Title: CELE_T03G11.6 – DREV methyltransferase, Caenorhabditis elegans

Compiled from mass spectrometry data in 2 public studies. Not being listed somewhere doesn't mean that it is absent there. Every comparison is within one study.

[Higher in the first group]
- adult day 12 vs adult day 2, both control RNAi — whole adult Caenorhabditis elegans worms fed E. coli HT115 — 1.7× (n=5)

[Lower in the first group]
- UV-B (60 mJ/cm2, 6 h) vs mock treatment — whole L1 larvae of Caenorhabditis elegans (wild type N2) — 1.9× (n=5)
- UV-B (60 mJ/cm2, 6 h) vs mock treatment — whole L1 larvae of Caenorhabditis elegans lin-52(n771) mutants — 1.8× (n=5)